## Rattus norvegicus Rap2c Ras-related protein Rap-2

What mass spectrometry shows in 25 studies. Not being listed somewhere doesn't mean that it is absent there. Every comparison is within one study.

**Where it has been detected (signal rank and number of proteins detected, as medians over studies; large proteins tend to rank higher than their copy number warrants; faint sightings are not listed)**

left atrium: #1000 of 5600 (1 study)
right atrium: #1100 of 5700 (1 study)
right ventricle: #1300 of 5300 (1 study)
R28 cells: #1400 of 4200 (1 study)
urine: #960 of 1900 (1 study)
primitive heart tube: #2000 of 7100 (1 study)
left ventricle: #1700 of 5400 (1 study)
brain: #1800 of 5700 (2 studies, 1700 to 2000)
spinal cord: #2100 of 6700 (2 studies, 1500 to 2600)
heart primordium: #2300 of 7200 (1 study)
oligodendrocyte precursor cells: #1600 of 3400 (1 study)
bone marrow mesenchymal stromal cells: #2600 of 7300 (1 study)
trigeminal ganglion: #2200 of 4800 (1 study)
heart: #2400 of 5500 (2 studies, 1600 to 3200)
astrocytes: #2100 of 3700 (1 study)
cardiomyocytes: #1900 of 3000 (1 study)
neurointermediate lobe of pituitary: #3200 of 7400 (2 studies, 2900 to 3500)
NR8383 cells: #3000 of 6000 (1 study)
hippocampus: #3100 of 6200 (4 studies, 1500 to 3900)
medial amygdala: #2900 of 4500 (1 study)
frontal cortex: #3600 of 5800 (2 studies, 3100 to 4200)

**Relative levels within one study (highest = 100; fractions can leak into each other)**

angiotumoroids 100, microvascular fragment spheroids 47, tumor cell spheroids 43

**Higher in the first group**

angiotumoroid (tumor cells plus microvascular fragments) vs tumor cell spheroid, in angiotumoroids of primary rat breast tumor cells co-cultured with adipose-derived microvascular fragments in low-attachment culture vs spheroids of primary rat breast tumor cells grown in low-attachment culture: 2.3x (n=4)
angiotumoroid (tumor cells plus microvascular fragments) vs microvascular fragment spheroid, in angiotumoroids of primary rat breast tumor cells co-cultured with adipose-derived microvascular fragments in low-attachment culture vs spheroids of rat adipose-derived microvascular fragments grown in low-attachment culture: 2.2x (n=4)

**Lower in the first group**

iE-DAP with CDX vs iE-DAP alone, in rat alveolar macrophage NR8383 cells: 1.6x (n=4)